# Glycine max LOC100790762 (Enoyl reductase (ER) domain-containing protein) [I1LNP4]

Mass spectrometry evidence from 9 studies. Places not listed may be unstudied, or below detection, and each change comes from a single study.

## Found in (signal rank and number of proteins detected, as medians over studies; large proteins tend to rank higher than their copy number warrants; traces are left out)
- root	no. 670 of 5500 (1 study)
- leaf	no. 420 of 1800 (4 studies, 340 to 540)
- alternative protein food	no. 920 of 4300 (1 study)
- leaf (Glycine max with Tetranychus urticae)	no. 460 of 840 (1 study)
- seed	no. 960 of 3500 (1 study)
- tofu	no. 600 of 1300 (1 study)
- radicle	no. 910 of 3100 (1 study)
- miso (microbial community with Glycine max)	no. 690 of 1200 (1 study)